**npsn (Metalloendopeptidase), Danio rerio**

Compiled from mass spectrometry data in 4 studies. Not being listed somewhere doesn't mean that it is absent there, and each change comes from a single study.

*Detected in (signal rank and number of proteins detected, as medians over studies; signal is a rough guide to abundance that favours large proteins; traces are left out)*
- gastrointestinal tract | no. 550 of 1700 (1 study)
- larval trunk | no. 1500 of 5700 (1 study)
- sperm | no. 2500 of 4700 (1 study)
- atrium | no. 3100 of 5300 (1 study)